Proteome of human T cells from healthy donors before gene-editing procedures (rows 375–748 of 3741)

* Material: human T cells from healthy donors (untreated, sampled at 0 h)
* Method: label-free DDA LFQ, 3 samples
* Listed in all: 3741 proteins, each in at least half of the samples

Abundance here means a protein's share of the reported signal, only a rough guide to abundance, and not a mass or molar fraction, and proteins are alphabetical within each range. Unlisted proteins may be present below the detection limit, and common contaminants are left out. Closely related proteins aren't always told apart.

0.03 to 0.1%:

| Gene | Accession | Protein |
| --- | --- | --- |
| AARS1 | P49588 | Alanine--tRNA ligase, cytoplasmic |
| ACIN1 | S4R3H4 | Apoptotic chromatin condensation inducer 1 |
| ACLY | P53396 | ATP-citrate synthase |
| ACTN1 | P12814 | Alpha-actinin-1 |
| ACTR2 | P61160 | Actin-related protein 2 |
| ADAR | P55265 | Double-stranded RNA-specific adenosine deaminase |
| AHCY | P23526 | Adenosylhomocysteinase |
| ANXA7 | P20073 | Annexin A7 |
| AP2B1 | P63010 | AP-2 complex subunit beta |
| APRT | P07741 | Adenine phosphoribosyltransferase |
| ARF1/ARF3 | P84077 | ADP-ribosylation factor 1 |
| ARPC3 | O15145 | Actin-related protein 2/3 complex subunit 3 |
| ATIC | P31939 | Bifunctional purine biosynthesis protein ATIC |
| ATP1B3 | P54709 | Sodium/potassium-transporting ATPase subunit beta-3 |
| ATP2A2 | P16615 | Sarcoplasmic/endoplasmic reticulum calcium ATPase 2 |
| ATP5PB | P24539 | ATP synthase peripheral stalk subunit b, mitochondrial |
| ATXN2L | Q8WWM7 | Ataxin-2-like protein |
| BANF1 | O75531 | Barrier-to-autointegration factor |
| BCAP31 | P51572 | B-cell receptor-associated protein 31 |
| BCLAF1 | Q9NYF8 | Bcl-2-associated transcription factor 1 |
| CAD | P27708 | Multifunctional protein CAD |
| CAND1 | Q86VP6 | Cullin-associated NEDD8-dissociated protein 1 |
| CAPRIN1 | Q14444 | Caprin-1 |
| CBX5 | P45973 | Chromobox protein homolog 5 |
| CD2 | P06729 | T-cell surface antigen CD2 |
| CD44 | P16070 | CD44 antigen |
| CDC37 | Q16543 | Hsp90 co-chaperone Cdc37 |
| CHCHD3 | Q9NX63 | MICOS complex subunit MIC19 |
| CHD4 | Q14839 | Chromodomain-helicase-DNA-binding protein 4 |
| COPA | P53621 | Coatomer subunit alpha |
| COPB1 | P53618 | Coatomer subunit beta |
| CS | O75390 | Citrate synthase, mitochondrial |
| CSDE1 | O75534 | Cold shock domain-containing protein E1 |
| DDB1 | Q16531 | DNA damage-binding protein 1 |
| DDX1 | Q92499 | ATP-dependent RNA helicase DDX1 |
| DEK | P35659 | Protein DEK |
| DHX15 | O43143 | ATP-dependent RNA helicase DHX15 |
| EIF2S1 | P05198 | Eukaryotic translation initiation factor 2 subunit 1 |
| EIF3B | P55884 | Eukaryotic translation initiation factor 3 subunit B |
| EIF3E | P60228 | Eukaryotic translation initiation factor 3 subunit E |
| EIF3F | O00303 | Eukaryotic translation initiation factor 3 subunit F |
| EIF3G | O75821 | Eukaryotic translation initiation factor 3 subunit G |
| EIF3I | Q13347 | Eukaryotic translation initiation factor 3 subunit I |
| EIF4A3 | P38919 | Eukaryotic initiation factor 4A-III |
| EIF4B | P23588 | Eukaryotic translation initiation factor 4B |
| EIF4H | Q15056 | Eukaryotic translation initiation factor 4H |
| ELAVL1 | Q15717 | ELAV-like protein 1 |
| ENO2 | P09104 | Gamma-enolase |
| ERO1A | Q96HE7 | ERO1-like protein alpha |
| FAM162A | Q96A26 | Protein FAM162A |
| FARSB | Q9NSD9 | Phenylalanine--tRNA ligase beta subunit |
| FMNL1 | O95466 | Formin-like protein 1 |
| GCN1 | Q92616 | Stalled ribosome sensor GCN1 |
| GLS | O94925 | Glutaminase kidney isoform, mitochondrial |
| GLUD1/GLUD2 | P00367 | Glutamate dehydrogenase 1, mitochondrial |
| H2AC20/H2AC18 | Q16777 | Histone H2A type 2-C |
| HADHA | P40939 | Trifunctional enzyme subunit alpha, mitochondrial |
| HDGF | P51858 | Hepatoma-derived growth factor |
| HMGN2/HMGN3 | P05204 | Non-histone chromosomal protein HMG-17 |
| HNRNPA0 | Q13151 | Heterogeneous nuclear ribonucleoprotein A0 |
| HNRNPDL | O14979 | Heterogeneous nuclear ribonucleoprotein D-like |
| HNRNPH3 | P31942 | Heterogeneous nuclear ribonucleoprotein H3 |
| HP1BP3 | Q5SSJ5 | Heterochromatin protein 1-binding protein 3 |
| HYOU1 | Q9Y4L1 | Hypoxia up-regulated protein 1 |
| IARS1 | P41252 | Isoleucine--tRNA ligase, cytoplasmic |
| IDH2 | P48735 | Isocitrate dehydrogenase [NADP], mitochondrial |
| IFI16 | Q16666 | Gamma-interferon-inducible protein 16 |
| ILF2 | Q12905 | Interleukin enhancer-binding factor 2 |
| KIF2A | O00139 | Kinesin-like protein KIF2A |
| LONP1 | P36776 | Lon protease homolog, mitochondrial |
| LRRC59 | Q96AG4 | Leucine-rich repeat-containing protein 59 |
| LYAR | Q9NX58 | Cell growth-regulating nucleolar protein |
| MACF1 | H3BQK9 | Microtubule actin crosslinking factor 1 |
| MAP4 | P27816 | Microtubule-associated protein 4 |
| MCM2 | P49736 | DNA replication licensing factor MCM2 |
| MCM4 | P33991 | DNA replication licensing factor MCM4 |
| MCM7 | P33993 | DNA replication licensing factor MCM7 |
| MTHFD1 | P11586 | C-1-tetrahydrofolate synthase, cytoplasmic |
| MYBBP1A | Q9BQG0 | Myb-binding protein 1A |
| NAP1L4 | Q99733 | Nucleosome assembly protein 1-like 4 |
| NASP | P49321 | Nuclear autoantigenic sperm protein |
| NAT10 | Q9H0A0 | RNA cytidine acetyltransferase |
| NFKB2 | Q00653 | Nuclear factor NF-kappa-B p100 subunit |
| NUP205 | Q92621 | Nuclear pore complex protein Nup205 |
| NUP210 | Q8TEM1 | Nuclear pore membrane glycoprotein 210 |
| OGDH | Q02218 | 2-oxoglutarate dehydrogenase complex component E1 |
| PARK7 | Q99497 | Parkinson disease protein 7 |
| PCBP2 | Q15366 | Poly(rC)-binding protein 2 |
| PFKP | Q01813 | ATP-dependent 6-phosphofructokinase, platelet type |
| PNN | Q9H307 | Pinin |
| PRDX6 | P30041 | Peroxiredoxin-6 |
| PRKCSH | P14314 | Glucosidase 2 subunit beta |
| PSIP1 | O75475 | PC4 and SFRS1-interacting protein |
| PSMA3 | P25788 | Proteasome subunit alpha type-3 |
| PSMA5 | P28066 | Proteasome subunit alpha type-5 |
| PSMA6 | P60900 | Proteasome subunit alpha type-6 |
| PSMC1 | P62191 | 26S proteasome regulatory subunit 4 |
| PSMC4 | P43686 | 26S proteasome regulatory subunit 6B |
| PSMC6 | P62333 | 26S proteasome regulatory subunit 10B |
| PSMD1 | Q99460 | 26S proteasome non-ATPase regulatory subunit 1 |
| PSMD11 | O00231 | 26S proteasome non-ATPase regulatory subunit 11 |
| PSMD13 | Q9UNM6 | 26S proteasome non-ATPase regulatory subunit 13 |
| PTGES3 | Q15185 | Prostaglandin E synthase 3 |
| RAB10 | P61026 | Ras-related protein Rab-10 |
| RAD23B | P54727 | UV excision repair protein RAD23 homolog B |
| RALY | Q9UKM9 | RNA-binding protein Raly |
| RANBP2 | P49792 | E3 SUMO-protein ligase RanBP2 |
| RARS1 | P54136 | Arginine--tRNA ligase, cytoplasmic |
| RBM14 | Q96PK6 | RNA-binding protein 14 |
| RGS10 | O43665 | Regulator of G-protein signaling 10 |
| RHOA | P61586 | Transforming protein RhoA |
| RHOG | P84095 | Rho-related GTP-binding protein RhoG |
| RPL10 | P27635 | Large ribosomal subunit protein uL16 |
| RPL21 | P46778 | Large ribosomal subunit protein eL21 |
| RPL27 | P61353 | Large ribosomal subunit protein eL27 |
| RPL30 | P62888 | Large ribosomal subunit protein eL30 |
| RPL36A | P83881 | Large ribosomal subunit protein eL42 |
| RPL9 | P32969 | Large ribosomal subunit protein uL6 |
| RPN2 | P04844 | Dolichyl-diphosphooligosaccharide--protein glycosyltransferase subunit 2 |
| RPS12 | P25398 | Small ribosomal subunit protein eS12 |
| RPS15A | P62244 | Small ribosomal subunit protein uS8 |
| RPS21 | P63220 | Small ribosomal subunit protein eS21 |
| RSL1D1 | O76021 | Ribosomal L1 domain-containing protein 1 |
| RTCB | Q9Y3I0 | RNA-splicing ligase RtcB homolog |
| RUVBL1 | Q9Y265 | RuvB-like 1 |
| RUVBL2 | Q9Y230 | RuvB-like 2 |
| SARNP | P82979 | SAP domain-containing ribonucleoprotein |
| SARS1 | P49591 | Serine--tRNA ligase, cytoplasmic |
| SDHA | P31040 | Succinate dehydrogenase [ubiquinone] flavoprotein subunit, mitochondrial |
| SEPTIN7 | Q16181 | Septin-7 |
| SEPTIN9 | Q9UHD8 | Septin-9 |
| SF3A1 | Q15459 | Splicing factor 3A subunit 1 |
| SH3BGRL3 | Q9H299 | SH3 domain-binding glutamic acid-rich-like protein 3 |
| SLC25A3 | F8VVM2 | Solute carrier family 25 member 3 |
| SLC7A5 | Q01650 | Large neutral amino acids transporter small subunit 1 |
| SMC1A | Q14683 | Structural maintenance of chromosomes protein 1A |
| SNRPA | P09012 | U1 small nuclear ribonucleoprotein A |
| SNRPD2 | P62316 | Small nuclear ribonucleoprotein Sm D2 |
| SQOR | Q9Y6N5 | Sulfide:quinone oxidoreductase, mitochondrial |
| SRP14 | P37108 | Signal recognition particle 14 kDa protein |
| SRP9 | P49458 | Signal recognition particle 9 kDa protein |
| SRPRA | P08240 | Signal recognition particle receptor subunit alpha |
| SRSF7 | Q16629 | Serine/arginine-rich splicing factor 7 |
| SSB | P05455 | Lupus La protein |
| ST13/ST13P5/ST13P4 | P50502 | Hsc70-interacting protein |
| TBCA | O75347 | Tubulin-specific chaperone A |
| TMEM109 | Q9BVC6 | Voltage-gated monoatomic cation channel TMEM109 |
| TNFAIP8 | O95379 | Tumor necrosis factor alpha-induced protein 8 |
| TRA2B | P62995 | Transformer-2 protein homolog beta |
| U2AF2 | P26368 | Splicing factor U2AF 65 kDa subunit |
| UBE2L3/UBE2L5 | P68036 | Ubiquitin-conjugating enzyme E2 L3 |
| UBE2N | P61088 | Ubiquitin-conjugating enzyme E2 N |
| UQCRC1 | P31930 | Cytochrome b-c1 complex subunit 1, mitochondrial |
| VARS1 | P26640 | Valine--tRNA ligase |
| XPO1 | O14980 | Exportin-1 |

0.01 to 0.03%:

| Gene | Accession | Protein name |
| --- | --- | --- |
| ABCF1 | Q8NE71 | ATP-binding cassette sub-family F member 1 |
| ACADVL | P49748 | Very long-chain specific acyl-CoA dehydrogenase, mitochondrial |
| AFG3L2 | Q9Y4W6 | Mitochondrial inner membrane m-AAA protease component AFG3L2 |
| AGK | Q53H12 | Acylglycerol kinase, mitochondrial |
| AHSA1 | O95433 | Activator of 90 kDa heat shock protein ATPase homolog 1 |
| AIFM1 | O95831 | Apoptosis-inducing factor 1, mitochondrial |
| ALDH1B1 | P30837 | Aldehyde dehydrogenase X, mitochondrial |
| ANP32B | Q92688 | Acidic leucine-rich nuclear phosphoprotein 32 family member B |
| ANP32E | Q9BTT0 | Acidic leucine-rich nuclear phosphoprotein 32 family member E |
| API5 | Q9BZZ5 | Apoptosis inhibitor 5 |
| ARCN1 | P48444 | Coatomer subunit delta |
| ARL6IP5 | O75915 | PRA1 family protein 3 |
| ARPC4 | P59998 | Actin-related protein 2/3 complex subunit 4 |
| ARPC5 | O15511 | Actin-related protein 2/3 complex subunit 5 |
| ASMTL | O95671 | Probable bifunctional dTTP/UTP pyrophosphatase/methyltransferase protein |
| ATAD3A | Q9NVI7 | ATPase family AAA domain-containing protein 3A |
| ATP5F1D | P30049 | ATP synthase F(1) complex subunit delta, mitochondrial |
| ATP5PF | P18859 | ATP synthase peripheral stalk subunit F6, mitochondrial |
| BTF3 | P20290 | Transcription factor BTF3 |
| BUB3 | O43684 | Mitotic checkpoint protein BUB3 |
| BZW1 | Q7L1Q6 | eIF5-mimic protein 2 |
| CAMK2D | Q13557 | Calcium/calmodulin-dependent protein kinase type II subunit delta |
| CCAR2 | Q8N163 | Cell cycle and apoptosis regulator protein 2 |
| CD3E | P07766 | T-cell surface glycoprotein CD3 epsilon chain |
| CD48 | P09326 | CD48 antigen |
| CD5 | P06127 | T-cell surface glycoprotein CD5 |
| CDC5L | Q99459 | Cell division cycle 5-like protein |
| CDK1 | P06493 | Cyclin-dependent kinase 1 |
| CDV3 | Q9UKY7 | Protein CDV3 homolog |
| CLTA | P09496 | Clathrin light chain A |
| CNDP2 | Q96KP4 | Cytosolic non-specific dipeptidase |
| COPB2 | P35606 | Coatomer subunit beta' |
| COPG1 | Q9Y678 | Coatomer subunit gamma-1 |
| COX4I1 | P13073 | Cytochrome c oxidase subunit 4 isoform 1, mitochondrial |
| COX5A | P20674 | Cytochrome c oxidase subunit 5A, mitochondrial |
| CSNK2A1/CSNK2A3 | P68400 | Casein kinase II subunit alpha |
| CSTB | P04080 | Cystatin-B |
| CYB5R3 | P00387 | NADH-cytochrome b5 reductase 3 |
| DBNL | Q9UJU6 | Drebrin-like protein |
| DDOST | P39656 | Dolichyl-diphosphooligosaccharide--protein glycosyltransferase 48 kDa subunit |
| DDX18 | Q9NVP1 | ATP-dependent RNA helicase DDX18 |
| DDX6 | P26196 | Probable ATP-dependent RNA helicase DDX6 |
| DKC1 | O60832 | H/ACA ribonucleoprotein complex subunit DKC1 |
| DLAT | P10515 | Dihydrolipoyllysine-residue acetyltransferase component of pyruvate dehydrogenase complex, mitochondrial |
| DLD | P09622 | Dihydrolipoyl dehydrogenase, mitochondrial |
| DLST | P36957 | Dihydrolipoyllysine-residue succinyltransferase component of 2-oxoglutarate dehydrogenase complex, mitochondrial |
| DNAJA1 | P31689 | DnaJ homolog subfamily A member 1 |
| DNAJA2 | O60884 | DnaJ homolog subfamily A member 2 |
| DOCK2 | Q92608 | Dedicator of cytokinesis protein 2 |
| DYNLL1 | P63167 | Dynein light chain 1, cytoplasmic |
| EHD1 | Q9H4M9 | EH domain-containing protein 1 |
| EIF1AY | O14602 | Eukaryotic translation initiation factor 1A, Y-chromosomal |
| EIF3D | O15371 | Eukaryotic translation initiation factor 3 subunit D |
| EIF3J | O75822 | Eukaryotic translation initiation factor 3 subunit J |
| EMD | P50402 | Emerin |
| ERGIC2 | Q96RQ1 | Endoplasmic reticulum-Golgi intermediate compartment protein 2 |
| ERP29 | P30040 | Endoplasmic reticulum resident protein 29 |
| ETFA | P13804 | Electron transfer flavoprotein subunit alpha, mitochondrial |
| ETFB | P38117 | Electron transfer flavoprotein subunit beta |
| FEN1 | P39748 | Flap endonuclease 1 |
| FH | P07954 | Fumarate hydratase, mitochondrial |
| FKBP5 | Q13451 | Peptidyl-prolyl cis-trans isomerase FKBP5 |
| FNBP1 | Q96RU3 | Formin-binding protein 1 |
| G3BP2 | Q9UN86 | Ras GTPase-activating protein-binding protein 2 |
| GART | P22102 | Trifunctional purine biosynthetic protein adenosine-3 |
| GMPS | P49915 | GMP synthase [glutamine-hydrolyzing] |
| GNB2 | P62879 | Guanine nucleotide-binding protein G(I)/G(S)/G(T) subunit beta-2 |
| GNG5 | P63218 | Guanine nucleotide-binding protein G(I)/G(S)/G(O) subunit gamma-5 |
| GRB2 | P62993 | Growth factor receptor-bound protein 2 |
| GRPEL1 | Q9HAV7 | GrpE protein homolog 1, mitochondrial |
| GSTO1 | P78417 | Glutathione S-transferase omega-1 |
| GSTP1 | P09211 | Glutathione S-transferase P |
| HADHB | P55084 | Trifunctional enzyme subunit beta, mitochondrial |
| HARS1 | P12081 | Histidine--tRNA ligase, cytoplasmic |
| HEATR1 | Q9H583 | HEAT repeat-containing protein 1 |
| HINT1 | P49773 | Adenosine 5'-monophosphoramidase HINT1 |
| HK2 | P52789 | Hexokinase-2 |
| HMGA1 | P17096 | High mobility group protein HMG-I/HMG-Y |
| HNRNPUL1 | Q9BUJ2 | Heterogeneous nuclear ribonucleoprotein U-like protein 1 |
| HPCAL1/HPCA | P37235 | Hippocalcin-like protein 1 |
| HPRT1 | P00492 | Hypoxanthine-guanine phosphoribosyltransferase |
| HUWE1 | Q7Z6Z7 | E3 ubiquitin-protein ligase HUWE1 |
| IL16 | Q14005 | Pro-interleukin-16 |
| IQGAP2 | Q13576 | Ras GTPase-activating-like protein IQGAP2 |
| IRF4 | Q15306 | Interferon regulatory factor 4 |
| ITGAL | P20701 | Integrin alpha-L |
| ITGB2 | P05107 | Integrin beta-2 |
| LAP3 | P28838 | Cytosol aminopeptidase |
| LARP1 | Q6PKG0 | La-related protein 1 |
| LARS1 | Q9P2J5 | Leucine--tRNA ligase, cytoplasmic |
| LETM1 | O95202 | Mitochondrial proton/calcium exchanger protein |
| LMAN2 | Q12907 | Vesicular integral-membrane protein VIP36 |
| LUC7L2 | Q9Y383 | Putative RNA-binding protein Luc7-like 2 |
| MAGOH/MAGOHB | P61326 | Protein mago nashi homolog |
| MAPRE1 | Q15691 | Microtubule-associated protein RP/EB family member 1 |
| MARS1 | P56192 | Methionine--tRNA ligase, cytoplasmic |
| MAT2A | P31153 | S-adenosylmethionine synthase isoform type-2 |
| MCM5 | P33992 | DNA replication licensing factor MCM5 |
| ME2 | P23368 | NAD-dependent malic enzyme, mitochondrial |
| MECP2 | P51608 | Methyl-CpG-binding protein 2 |
| METAP2 | P50579 | Methionine aminopeptidase 2 |
| MTA2 | O94776 | Metastasis-associated protein MTA2 |
| MTDH | Q86UE4 | Protein LYRIC |
| MTHFD2 | P13995 | Bifunctional methylenetetrahydrofolate dehydrogenase/cyclohydrolase, mitochondrial |
| NAA15 | Q9BXJ9 | N-alpha-acetyltransferase 15, NatA auxiliary subunit |
| NFKB1 | P19838 | Nuclear factor NF-kappa-B p105 subunit |
| NHERF1 | O14745 | Na(+)/H(+) exchange regulatory cofactor NHE-RF1 |
| NME1 | P15531 | Nucleoside diphosphate kinase A |
| NMT1 | P30419 | Glycylpeptide N-tetradecanoyltransferase 1 |
| NNT | Q13423 | NAD(P) transhydrogenase, mitochondrial |
| NOP2 | P46087 | 28S rRNA (cytosine(4447)-C(5))-methyltransferase |
| NUDT4B/NUDT4 | A0A024RBG1 | Diphosphoinositol polyphosphate phosphohydrolase NUDT4B |
| NUP93 | Q8N1F7 | Nuclear pore complex protein Nup93 |
| NUP98 | P52948 | Nuclear pore complex protein Nup98-Nup96 |
| OPA1 | O60313 | Dynamin-like GTPase OPA1, mitochondrial |
| OXCT1 | P55809 | Succinyl-CoA:3-ketoacid coenzyme A transferase 1, mitochondrial |
| PABPN1 | Q86U42 | Polyadenylate-binding protein 2 |
| PAK2 | Q13177 | Serine/threonine-protein kinase PAK 2 |
| PDAP1 | Q13442 | 28 kDa heat- and acid-stable phosphoprotein |
| PDCD11 | Q14690 | Protein RRP5 homolog |
| PDCD5 | O14737 | Programmed cell death protein 5 |
| PDCD6IP | Q8WUM4 | Programmed cell death 6-interacting protein |
| PDS5A | Q29RF7 | Sister chromatid cohesion protein PDS5 homolog A |
| PFKL | P17858 | ATP-dependent 6-phosphofructokinase, liver type |
| PNP | P00491 | Purine nucleoside phosphorylase |
| PPID | Q08752 | Peptidyl-prolyl cis-trans isomerase D |
| PPP1R18 | Q6NYC8 | Phostensin |
| PRPS1 | P60891 | Ribose-phosphate pyrophosphokinase 1 |
| PRRC2C | Q9Y520 | Protein PRRC2C |
| PSAT1 | Q9Y617 | Phosphoserine aminotransferase |
| PSMA2 | P25787 | Proteasome subunit alpha type-2 |
| PSMA4 | P25789 | Proteasome subunit alpha type-4 |
| PSMB1 | P20618 | Proteasome subunit beta type-1 |
| PSMB10 | P40306 | Proteasome subunit beta type-10 |
| PSMB4 | P28070 | Proteasome subunit beta type-4 |
| PSMB8 | P28062 | Proteasome subunit beta type-8 |
| PSMB9 | P28065 | Proteasome subunit beta type-9 |
| PSMC3 | P17980 | 26S proteasome regulatory subunit 6A |
| PSMC5 | P62195 | 26S proteasome regulatory subunit 8 |
| PSMD3 | O43242 | 26S proteasome non-ATPase regulatory subunit 3 |
| PSMD6 | Q15008 | 26S proteasome non-ATPase regulatory subunit 6 |
| PSMD7 | P51665 | 26S proteasome non-ATPase regulatory subunit 7 |
| PTPN1 | P18031 | Tyrosine-protein phosphatase non-receptor type 1 |
| RAB14 | P61106 | Ras-related protein Rab-14 |
| RAB27A | P51159 | Ras-related protein Rab-27A |
| RAB8B | Q92930 | Ras-related protein Rab-8B |
| RANGAP1 | P46060 | Ran GTPase-activating protein 1 |
| RBBP7 | Q16576 | Histone-binding protein RBBP7 |
| RBM25 | P49756 | RNA-binding protein 25 |
| RBM39 | Q14498 | RNA-binding protein 39 |
| RECQL | P46063 | ATP-dependent DNA helicase Q1 |
| RPA1 | P27694 | Replication protein A 70 kDa DNA-binding subunit |
| RPL13A/RPL13AP3 | P40429 | Large ribosomal subunit protein uL13 |
| RPL24 | P83731 | Large ribosomal subunit protein eL24 |
| RPL29 | P47914 | Large ribosomal subunit protein eL29 |
| RPL35 | P42766 | Large ribosomal subunit protein uL29 |
| RTRAF | Q9Y224 | RNA transcription, translation and transport factor protein |
| SAFB | Q15424 | Scaffold attachment factor B1 |
| SAP18 | O00422 | Histone deacetylase complex subunit SAP18 |
| SATB1 | Q01826 | DNA-binding protein SATB1 |
| SEPTIN2 | Q15019 | Septin-2 |
| SEPTIN6 | Q14141 | Septin-6 |
| SERPINB1 | P30740 | Leukocyte elastase inhibitor |
| SERPINB9 | P50453 | Serpin B9 |
| SF1 | Q15637 | Splicing factor 1 |
| SF3A3 | Q12874 | Splicing factor 3A subunit 3 |
| SKP1 | P63208 | S-phase kinase-associated protein 1 |
| SLC1A5 | Q15758 | Neutral amino acid transporter B(0) |
| SLC2A3/SLC2A14 | P11169 | Solute carrier family 2, facilitated glucose transporter member 3 |
| SMARCA5 | O60264 | SWI/SNF-related matrix-associated actin-dependent regulator of chromatin subfamily A member 5 |
| SNRPB2 | P08579 | U2 small nuclear ribonucleoprotein B'' |
| SNRPD1 | P62314 | Small nuclear ribonucleoprotein Sm D1 |
| SNRPD3 | P62318 | Small nuclear ribonucleoprotein Sm D3 |
| SNU13 | P55769 | NHP2-like protein 1 |
| SOD2 | P04179 | Superoxide dismutase [Mn], mitochondrial |
| SON | P18583 | Protein SON |
| SRI | P30626 | Sorcin |
| SRP68 | Q9UHB9 | Signal recognition particle subunit SRP68 |
| SRSF10 | O75494 | Serine/arginine-rich splicing factor 10 |
| SRSF9 | Q13242 | Serine/arginine-rich splicing factor 9 |
| SSR4 | P51571 | Translocon-associated protein subunit delta |
| STAT5A | P42229 | Signal transducer and activator of transcription 5A |
| STOML2 | Q9UJZ1 | Stomatin-like protein 2, mitochondrial |
| STRAP | Q9Y3F4 | Serine-threonine kinase receptor-associated protein |
| SUCLG2 | Q96I99 | Succinate--CoA ligase [GDP-forming] subunit beta, mitochondrial |
| SUN2 | Q9UH99 | SUN domain-containing protein 2 |
| TAP1 | Q03518 | Antigen peptide transporter 1 |
| TAP2 | Q03519 | Antigen peptide transporter 2 |
| TARDBP | Q13148 | TAR DNA-binding protein 43 |
| TARS1 | P26639 | Threonine--tRNA ligase 1, cytoplasmic |
| TCEA1 | P23193 | Transcription elongation factor A protein 1 |
| TCERG1 | O14776 | Transcription elongation regulator 1 |
| TCOF1 | Q13428 | Treacle protein |
| TMED10 | P49755 | Transmembrane emp24 domain-containing protein 10 |
| TMOD3 | Q9NYL9 | Tropomodulin-3 |
| TMSB10 | P63313 | Thymosin beta-10 |
| TMX1 | Q9H3N1 | Thioredoxin-related transmembrane protein 1 |
| TNFRSF4 | P43489 | Tumor necrosis factor receptor superfamily member 4 |
| TNPO1 | Q92973 | Transportin-1 |
| TOMM20 | Q15388 | Mitochondrial import receptor subunit TOM20 homolog |
| TOMM70 | O94826 | Mitochondrial import receptor subunit TOM70 |
| TOR1AIP1 | Q5JTV8 | Torsin-1A-interacting protein 1 |
| TRAP1 | Q12931 | Heat shock protein 75 kDa, mitochondrial |
| TUBA4A | P68366 | Tubulin alpha-4A chain |
| TWF2 | Q6IBS0 | Twinfilin-2 |
| U2AF1 | Q01081 | Splicing factor U2AF 35 kDa subunit |
| UBAP2L | Q14157 | Ubiquitin-associated protein 2-like |
| UBE2V1 | Q13404 | Ubiquitin-conjugating enzyme E2 variant 1 |
| UBTF | P17480 | Nucleolar transcription factor 1 |
| UPF1 | Q92900 | Regulator of nonsense transcripts 1 |
| UQCRC2 | P22695 | Cytochrome b-c1 complex subunit 2, mitochondrial |
| UQCRFS1/UQCRFS1P1 | P47985 | Cytochrome b-c1 complex subunit Rieske, mitochondrial |
| USP14 | P54578 | Ubiquitin carboxyl-terminal hydrolase 14 |
| USP5 | P45974 | Ubiquitin carboxyl-terminal hydrolase 5 |
| USP7 | Q93009 | Ubiquitin carboxyl-terminal hydrolase 7 |
| VASP | P50552 | Vasodilator-stimulated phosphoprotein |
| XIRP1 | Q702N8 | Xin actin-binding repeat-containing protein 1 |
| YWHAH | Q04917 | 14-3-3 protein eta |
| ZC3HAV1 | Q7Z2W4 | Zinc finger CCCH-type antiviral protein 1 |